## TMEM33 (Transmembrane protein 33) in Canis lupus [E2RMY0]

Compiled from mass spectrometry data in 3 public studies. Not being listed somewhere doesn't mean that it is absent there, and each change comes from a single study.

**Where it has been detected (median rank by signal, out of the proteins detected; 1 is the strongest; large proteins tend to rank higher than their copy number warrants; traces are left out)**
- mammary tumor [#820 of 2000 (1 study)]
- endothelial colony-forming cells [#1800 of 7200 (1 study)]

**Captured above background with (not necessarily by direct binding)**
- claudin 1 pull-down vs GFP alone [anti-GFP pull-downs from MDCK-C7 cells expressing tagged human claudins or GFP]: 2.3× (n=4)
- claudin 10b pull-down vs GFP alone [anti-GFP pull-downs from MDCK-C7 cells expressing tagged human claudins or GFP]: 3.2× (n=4)
- claudin 12 pull-down vs GFP alone [anti-GFP pull-downs from MDCK-C7 cells expressing tagged human claudins or GFP]: 5.4× (n=4)
- claudin 15 pull-down vs GFP alone [anti-GFP pull-downs from MDCK-C7 cells expressing tagged human claudins or GFP]: 3.1× (n=4); this study has 4 more such comparisons